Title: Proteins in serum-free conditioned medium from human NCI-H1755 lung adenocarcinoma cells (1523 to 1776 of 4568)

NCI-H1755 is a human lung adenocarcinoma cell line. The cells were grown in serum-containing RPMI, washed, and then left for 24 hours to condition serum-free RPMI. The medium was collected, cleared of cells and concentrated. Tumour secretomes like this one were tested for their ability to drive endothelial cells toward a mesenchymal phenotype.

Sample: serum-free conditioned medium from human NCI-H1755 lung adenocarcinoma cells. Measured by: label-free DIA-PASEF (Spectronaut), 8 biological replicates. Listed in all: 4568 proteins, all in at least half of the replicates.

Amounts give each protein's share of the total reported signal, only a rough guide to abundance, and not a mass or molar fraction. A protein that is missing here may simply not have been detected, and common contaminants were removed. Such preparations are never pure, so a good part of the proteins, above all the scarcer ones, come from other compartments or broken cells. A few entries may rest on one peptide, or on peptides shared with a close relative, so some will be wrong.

rank	gene	protein_name	share (ppm)	found_in
1523	U2AF1	Splicing factor U2AF 35 kDa subunit	73	7/8
1524	DIS3	Exosome complex exonuclease RRP44	73	8/8
1525	TP53BP1	TP53-binding protein 1	73	8/8
1526	NAA25	N-alpha-acetyltransferase 25, NatB auxiliary subunit	73	8/8
1527	DDX19A	ATP-dependent RNA helicase DDX19A	73	8/8
1528	ARF5	ADP-ribosylation factor 5	73	8/8
1529	EPB41L2	Band 4.1-like protein 2	73	8/8
1530	HSF1	Heat shock factor protein 1	73	8/8
1531	SSNA1	Microtubule nucleation factor SSNA1	73	8/8
1532	ADISSP	Adipose-secreted signaling protein	73	8/8
1533	STRN	Striatin	73	8/8
1534	VAMP7	Vesicle-associated membrane protein 7	73	8/8
1535	EHD3	EH domain-containing protein 3	73	8/8
1536	ITGA3	Integrin alpha-3	73	8/8
1537	UBL4A	Ubiquitin-like protein 4A	73	8/8
1538	ANXA10	Annexin A10	73	7/8
1539	SHTN1	Shootin-1	72	8/8
1540	GALNT7	N-acetylgalactosaminyltransferase 7	72	8/8
1541	DCXR	L-xylulose reductase	72	8/8
1542	WBP11	WW domain-binding protein 11	72	8/8
1543	COLGALT1	Procollagen galactosyltransferase 1	72	8/8
1544	LAMP2	Lysosome-associated membrane glycoprotein 2	72	8/8
1545	IDH2	Isocitrate dehydrogenase [NADP], mitochondrial	72	8/8
1546	UBE2D2	Ubiquitin-conjugating enzyme E2 D2	72	8/8
1547	NUMA1	Nuclear mitotic apparatus protein 1	72	8/8
1548	GOLGA3	Golgin subfamily A member 3	72	8/8
1549	CSTF1	Cleavage stimulation factor subunit 1	72	8/8
1550	SPANXB1	Sperm protein associated with the nucleus on the X chromosome B1	72	8/8
1551	LXN	Latexin	72	8/8
1552	ATPAF2	ATP synthase mitochondrial F1 complex assembly factor 2	72	6/8
1553	RBBP5	Retinoblastoma-binding protein 5	72	8/8
1554	KIF21A	Kinesin-like protein KIF21A	72	8/8
1555	DNAJA1	DnaJ homolog subfamily A member 1	72	8/8
1556	CYB5R3	NADH-cytochrome b5 reductase 3	72	8/8
1557	GYG1	Glycogenin-1	71	8/8
1558	HP1BP3	Heterochromatin protein 1-binding protein 3	71	8/8
1559	SRP68	Signal recognition particle subunit SRP68	71	8/8
1560	LYPLA2	Acyl-protein thioesterase 2	71	8/8
1561	IFT25	Intraflagellar transport protein 25 homolog	71	8/8
1562	GLA	Alpha-galactosidase A	71	8/8
1563	EIF4A2	Eukaryotic initiation factor 4A-II	71	8/8
1564	ACYP1	Acylphosphatase-1	71	8/8
1565	RASA1	Ras GTPase-activating protein 1	71	8/8
1566	EXOSC8	Exosome complex component RRP43	71	8/8
1567	TRAPPC3	Trafficking protein particle complex subunit 3	71	8/8
1568	RBM12	RNA-binding protein 12	71	8/8
1569	PLP2	Proteolipid protein 2	71	8/8
1570	CRTAP	Cartilage-associated protein	71	8/8
1571	PAPSS2	Bifunctional 3'-phosphoadenosine 5'-phosphosulfate synthase 2	71	8/8
1572	GSTK1	Glutathione S-transferase kappa 1	71	8/8
1573	POLR1G	DNA-directed RNA polymerase I subunit RPA34	71	8/8
1574	SEC23IP	SEC23-interacting protein	71	8/8
1575	GSK3A	Glycogen synthase kinase-3 alpha	70	8/8
1576	MOB4	MOB-like protein phocein	70	8/8
1577	PDXP	Chronophin	70	8/8
1578	SEPTIN10	Septin-10	70	8/8
1579	ADD1	Alpha-adducin	70	8/8
1580	HMGCS1	Hydroxymethylglutaryl-CoA synthase, cytoplasmic	70	8/8
1581	FABP5	Fatty acid-binding protein 5	70	8/8
1582	QPCT	Glutaminyl-peptide cyclotransferase	70	8/8
1583	MYEF2	Myelin expression factor 2	70	8/8
1584	SGSH	N-sulphoglucosamine sulphohydrolase	70	8/8
1585	ASF1A	Histone chaperone ASF1A	70	8/8
1586	NT5DC1	5'-nucleotidase domain-containing protein 1	70	8/8
1587	ETHE1	Persulfide dioxygenase ETHE1, mitochondrial	70	8/8
1588	SIAE	Sialate O-acetylesterase	70	8/8
1589	PCK2	Phosphoenolpyruvate carboxykinase [GTP], mitochondrial	70	8/8
1590	PTPRS	Receptor-type tyrosine-protein phosphatase S	70	8/8
1591	CLTB	Clathrin light chain B	70	8/8
1592	ALDH18A1	Delta-1-pyrroline-5-carboxylate synthase	70	8/8
1593	NUDT2	Bis(5'-nucleosyl)-tetraphosphatase [asymmetrical]	69	8/8
1594	MTREX	Exosome RNA helicase MTR4	69	8/8
1595	RCC1	Regulator of chromosome condensation	69	8/8
1596	PLAU	Urokinase-type plasminogen activator	69	8/8
1597	GTF2I	General transcription factor II-I	69	8/8
1598	NBN	Nibrin	69	8/8
1599	IST1	IST1 homolog	69	8/8
1600	CTAG1A	Cancer/testis antigen 1	69	8/8
1601	NDRG1	Protein NDRG1	69	8/8
1602	COL4A5	Collagen alpha-5(IV) chain	69	7/8
1603	STK26	Serine/threonine-protein kinase 26	69	8/8
1604	HEXIM1	Protein HEXIM1	69	8/8
1605	SCARB2	Lysosome membrane protein 2	69	8/8
1606	GABARAPL2	Gamma-aminobutyric acid receptor-associated protein-like 2	69	8/8
1607	C12orf57	Protein C10	69	8/8
1608	RALY	RNA-binding protein Raly	69	8/8
1609	ARPP19	cAMP-regulated phosphoprotein 19	69	8/8
1610	SPR	Sepiapterin reductase	69	8/8
1611	LSM1	U6 snRNA-associated Sm-like protein LSm1	68	4/8
1612	PSMC6	26S proteasome regulatory subunit 10B	68	8/8
1613	PDS5B	Sister chromatid cohesion protein PDS5 homolog B	68	8/8
1614	CHMP4B	Charged multivesicular body protein 4b	68	8/8
1615	BLOC1S5	Biogenesis of lysosome-related organelles complex 1 subunit 5	68	8/8
1616	COPG1	Coatomer subunit gamma-1	68	8/8
1617	PPP1R12A	Protein phosphatase 1 regulatory subunit 12A	68	8/8
1618	XPNPEP3	Xaa-Pro aminopeptidase 3	68	8/8
1619	FGFRL1	Fibroblast growth factor receptor-like 1	68	8/8
1620	OSTF1	Osteoclast-stimulating factor 1	68	8/8
1621	SNX3	Sorting nexin-3	68	8/8
1622	MFAP2	Microfibrillar-associated protein 2	68	8/8
1623	PFKM	ATP-dependent 6-phosphofructokinase, muscle type	68	8/8
1624	CHST11	Carbohydrate sulfotransferase 11	68	8/8
1625	CAMK2B	Calcium/calmodulin-dependent protein kinase type II subunit beta	68	8/8
1626	PLA2G15	Lysosomal phospholipase A and acyltransferase	68	8/8
1627	DYNLRB1	Dynein light chain roadblock-type 1	68	8/8
1628	AKR7A2	Aflatoxin B1 aldehyde reductase member 2	68	8/8
1629	POLR1C	DNA-directed RNA polymerases I and III subunit RPAC1	68	8/8
1630	CPNE3	Copine-3	68	8/8
1631	NUP37	Nucleoporin Nup37	68	8/8
1632	MPST	3-mercaptopyruvate sulfurtransferase	67	8/8
1633	UBXN1	UBX domain-containing protein 1	67	8/8
1634	MCM3	DNA replication licensing factor MCM3	67	8/8
1635	CTPS1	CTP synthase 1	67	8/8
1636	GOSR1	Golgi SNAP receptor complex member 1	67	8/8
1637	CD2AP	CD2-associated protein	67	8/8
1638	NIPSNAP3A	Protein NipSnap homolog 3A	67	8/8
1639	FBN2	Fibrillin-2	67	8/8
1640	LRP2	Low-density lipoprotein receptor-related protein 2	67	5/8
1641	KPNA3	Importin subunit alpha-4	67	8/8
1642	RPL21	Large ribosomal subunit protein eL21	67	8/8
1643	IMPDH2	Inosine-5'-monophosphate dehydrogenase 2	67	8/8
1644	CBX5	Chromobox protein homolog 5	67	8/8
1645	MCM7	DNA replication licensing factor MCM7	67	8/8
1646	PYCR2	Pyrroline-5-carboxylate reductase 2	67	8/8
1647	NID1	Nidogen-1	67	8/8
1648	ANXA7	Annexin A7	66	8/8
1649	RPS29	Small ribosomal subunit protein uS14	66	4/8
1650	EIF3H	Eukaryotic translation initiation factor 3 subunit H	66	8/8
1651	SPRYD4	SPRY domain-containing protein 4	66	8/8
1652	FERMT2	Fermitin family homolog 2	66	8/8
1653	ATP6V1F	V-type proton ATPase subunit F	66	8/8
1654	EXOSC4	Exosome complex component RRP41	66	8/8
1655	NCBP1	Nuclear cap-binding protein subunit 1	66	8/8
1656	VAMP2	Vesicle-associated membrane protein 2	66	8/8
1657	PBDC1	Protein PBDC1	66	8/8
1658	PSME3IP1	PSME3-interacting protein	66	8/8
1659	TBL1XR1	F-box-like/WD repeat-containing protein TBL1XR1	66	8/8
1660	PPP2R5C	Serine/threonine-protein phosphatase 2A 56 kDa regulatory subunit gamma isoform	66	8/8
1661	SEMA4B	Semaphorin-4B	65	8/8
1662	IPO4	Importin-4	65	8/8
1663	MAPK3	Mitogen-activated protein kinase 3	65	8/8
1664	BAG6	Large proline-rich protein BAG6	65	8/8
1665	IARS1	Isoleucine--tRNA ligase, cytoplasmic	65	8/8
1666	ETFB	Electron transfer flavoprotein subunit beta	65	8/8
1667	GNPDA2	Glucosamine-6-phosphate deaminase 2	65	8/8
1668	EPS15L1	Epidermal growth factor receptor substrate 15-like 1	65	8/8
1669	VPS25	Vacuolar protein-sorting-associated protein 25	65	7/8
1670	PGRMC1	Membrane-associated progesterone receptor component 1	65	8/8
1671	SLC16A3	Monocarboxylate transporter 4	65	8/8
1672	TTLL12	Tubulin--tyrosine ligase-like protein 12	65	8/8
1673	LCP1	Plastin-2	65	8/8
1674	CTBP1	C-terminal-binding protein 1	65	8/8
1675	SLTM	SAFB-like transcription modulator	65	8/8
1676	UFL1	E3 UFM1-protein ligase 1	64	8/8
1677	CKAP4	Cytoskeleton-associated protein 4	64	8/8
1678	DPF2	Zinc finger protein ubi-d4	64	8/8
1679	TSC22D2	TSC22 domain family protein 2	64	8/8
1680	RAB21	Ras-related protein Rab-21	64	8/8
1681	STAT1	Signal transducer and activator of transcription 1-alpha/beta	64	8/8
1682	STC1	Stanniocalcin-1	64	8/8
1683	OLFML3	Olfactomedin-like protein 3	64	8/8
1684	UBA3	NEDD8-activating enzyme E1 catalytic subunit	64	8/8
1685	KIAA0319L	Dyslexia-associated protein KIAA0319-like protein	64	8/8
1686	CSTF3	Cleavage stimulation factor subunit 3	64	8/8
1687	RPS17	Small ribosomal subunit protein eS17	64	8/8
1688	ARPIN	Arpin	64	8/8
1689	DPYSL3	Dihydropyrimidinase-related protein 3	64	8/8
1690	WASF2	Actin-binding protein WASF2	64	8/8
1691	XRN2	5'-3' exoribonuclease 2	64	8/8
1692	LONP1	Lon protease homolog, mitochondrial	64	8/8
1693	FSTL3	Follistatin-related protein 3	64	8/8
1694	RRM1	Ribonucleoside-diphosphate reductase large subunit	63	8/8
1695	RHEB	GTP-binding protein Rheb	63	8/8
1696	FKBP10	Peptidyl-prolyl cis-trans isomerase FKBP10	63	8/8
1697	IAH1	Isoamyl acetate-hydrolyzing esterase 1 homolog	63	8/8
1698	NID2	Nidogen-2	63	8/8
1699	SNX6	Sorting nexin-6	63	8/8
1700	SPARCL1	SPARC-like protein 1	63	7/8
1701	GET4	Golgi to ER traffic protein 4 homolog	63	8/8
1702	ARFGAP2	ADP-ribosylation factor GTPase-activating protein 2	63	8/8
1703	MCRIP1	Mapk-regulated corepressor-interacting protein 1	63	8/8
1704	CCDC124	Coiled-coil domain-containing protein 124	63	8/8
1705	RNMT	mRNA cap guanine-N(7) methyltransferase	63	8/8
1706	PTK2	Focal adhesion kinase 1	63	8/8
1707	SNRPF	Small nuclear ribonucleoprotein F	63	8/8
1708	TMEM237	Transmembrane protein 237	63	7/8
1709	LCMT1	Leucine carboxyl methyltransferase 1	63	7/8
1710	CLCC1	Chloride channel CLIC-like protein 1	63	8/8
1711	OGFR	Opioid growth factor receptor	62	8/8
1712	EPN1	Epsin-1	62	8/8
1713	TSTD1	Thiosulfate:glutathione sulfurtransferase	62	8/8
1714	NELFA	Negative elongation factor A	62	8/8
1715	SMAP1	Stromal membrane-associated protein 1	62	8/8
1716	ETFA	Electron transfer flavoprotein subunit alpha, mitochondrial	62	8/8
1717	GLG1	Golgi apparatus protein 1	62	8/8
1718	DCTN1	Dynactin subunit 1	62	8/8
1719	PPAT	Amidophosphoribosyltransferase	62	8/8
1720	GLB1	Beta-galactosidase	62	8/8
1721	SRP14	Signal recognition particle 14 kDa protein	62	8/8
1722	PRPF40A	Pre-mRNA-processing factor 40 homolog A	62	8/8
1723	PURB	Transcriptional regulator protein Pur-beta	62	8/8
1724	MYH10	Myosin-10	61	8/8
1725	PPM1A	Protein phosphatase 1A	61	8/8
1726	MINDY3	Ubiquitin carboxyl-terminal hydrolase MINDY-3	61	8/8
1727	SRPX2	Sushi repeat-containing protein SRPX2	61	8/8
1728	DNAJB4	DnaJ homolog subfamily B member 4	61	8/8
1729	NT5C	5'(3')-deoxyribonucleotidase, cytosolic type	61	8/8
1730	QTRT1	Queuine tRNA-ribosyltransferase catalytic subunit 1	61	8/8
1731	LIN7C	Protein lin-7 homolog C	61	8/8
1732	RPL3	Large ribosomal subunit protein uL3	61	8/8
1733	OGDH	2-oxoglutarate dehydrogenase complex component E1	61	8/8
1734	MXRA8	Matrix remodeling-associated protein 8	61	8/8
1735	RAE1	mRNA export factor RAE1	61	8/8
1736	TACO1	Translational activator of cytochrome c oxidase 1	61	8/8
1737	EPHA7	Ephrin type-A receptor 7	61	8/8
1738	NUP214	Nuclear pore complex protein Nup214	61	8/8
1739	PDCD6	Programmed cell death protein 6	60	8/8
1740	MEPCE	7SK snRNA methylphosphate capping enzyme	60	8/8
1741	TTC19	Tetratricopeptide repeat protein 19, mitochondrial	60	6/8
1742	ARHGAP17	Rho GTPase-activating protein 17	60	8/8
1743	NMRAL1	NmrA-like family domain-containing protein 1	60	6/8
1744	SMC1A	Structural maintenance of chromosomes protein 1A	60	8/8
1745	MAPRE2	Microtubule-associated protein RP/EB family member 2	60	8/8
1746	LRP1	Prolow-density lipoprotein receptor-related protein 1	60	8/8
1747	ACBD3	Golgi resident protein GCP60	60	8/8
1748	CUL4B	Cullin-4B	60	8/8
1749	AEBP1	Adipocyte enhancer-binding protein 1	60	8/8
1750	ATP6V1E1	V-type proton ATPase subunit E 1	60	8/8
1751	CHRAC1	Chromatin accessibility complex protein 1	60	8/8
1752	AMPD2	AMP deaminase 2	60	8/8
1753	ARHGAP18	Rho GTPase-activating protein 18	60	8/8
1754	DNAJB6	DnaJ homolog subfamily B member 6	60	8/8
1755	COL7A1	Collagen alpha-1(VII) chain	60	8/8
1756	NTN4	Netrin-4	59	8/8
1757	CHMP3	Charged multivesicular body protein 3	59	8/8
1758	ATP6V1G1	V-type proton ATPase subunit G 1	59	8/8
1759	ARMC10	Armadillo repeat-containing protein 10	59	5/8
1760	TDRD3	Tudor domain-containing protein 3	59	6/8
1761	DPP7	Dipeptidyl peptidase 2	59	8/8
1762	RPL9	Large ribosomal subunit protein uL6	59	8/8
1763	PSMG4	Proteasome assembly chaperone 4	59	8/8
1764	TRIM25	E3 ubiquitin/ISG15 ligase TRIM25	59	8/8
1765	DFFA	DNA fragmentation factor subunit alpha	59	8/8
1766	ABCF1	ATP-binding cassette sub-family F member 1	59	8/8
1767	DR1	Protein Dr1	59	8/8
1768	CPS1	Carbamoyl-phosphate synthase [ammonia], mitochondrial	59	8/8
1769	LEMD2	LEM domain-containing protein 2	59	6/8
1770	UPF1	Regulator of nonsense transcripts 1	59	8/8
1771	EIF2B1	Translation initiation factor eIF2B subunit alpha	59	8/8
1772	MATN3	Matrilin-3	59	8/8
1773	DOCK7	Dedicator of cytokinesis protein 7	59	7/8
1774	CMAS	N-acylneuraminate cytidylyltransferase	59	8/8
1775	CCDC25	Coiled-coil domain-containing protein 25	58	8/8
1776	ARPC5L	Actin-related protein 2/3 complex subunit 5-like protein	58	8/8